Os02g0528200 (1,4-alpha-glucan branching enzyme) in Oryza sativa

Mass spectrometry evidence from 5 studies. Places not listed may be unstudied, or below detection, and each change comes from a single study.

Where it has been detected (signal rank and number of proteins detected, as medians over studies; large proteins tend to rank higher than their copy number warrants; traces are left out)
- seed [#92 of 6000 (1 study)]
- shoot [#1700 of 4300 (1 study)]
- leaf [#2300 of 7500 (3 studies, 1800 to 3600)]
- shoot (Oryza sativa with Rhizoctonia solani) [#1800 of 4300 (1 study)]

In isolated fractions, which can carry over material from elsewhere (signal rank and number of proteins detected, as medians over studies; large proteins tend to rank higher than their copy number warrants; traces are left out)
- mature grain, starch granules [#19 of 1200 (1 study)]

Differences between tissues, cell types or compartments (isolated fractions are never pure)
- seed vs leaf, in Oryza sativa: 45-fold higher (n=3)